Danio rerio mob4 (MOB family member 4, phocein)

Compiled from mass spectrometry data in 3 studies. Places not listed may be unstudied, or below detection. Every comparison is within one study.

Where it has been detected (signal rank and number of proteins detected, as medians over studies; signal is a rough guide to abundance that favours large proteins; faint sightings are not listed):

• PAC2 cells | no. 2100 of 6400 (1 study)
• ventricle | no. 2900 of 5000 (1 study)
• atrium | no. 3200 of 5300 (1 study)
• larval trunk | no. 3600 of 5700 (1 study)